Title: Cytochrome c oxidase subunit 4 (COX4I1), Macaca mulatta [F7HCZ5]

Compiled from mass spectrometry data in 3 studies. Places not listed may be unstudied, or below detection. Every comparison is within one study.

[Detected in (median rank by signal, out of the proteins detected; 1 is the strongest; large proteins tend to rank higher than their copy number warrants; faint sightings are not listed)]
* kidney; no. 66 of 5900 (1 study)
* primary visual cortex; no. 120 of 1200 (1 study)
* dorsolateral prefrontal cortex; no. 150 of 1100 (1 study)
* entorhinal cortex; no. 190 of 1300 (1 study)

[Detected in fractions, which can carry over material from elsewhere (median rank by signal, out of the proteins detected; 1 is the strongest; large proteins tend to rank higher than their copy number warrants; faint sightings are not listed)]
* prefrontal cortex, heat-stable fraction; no. 300 of 1200 (1 study)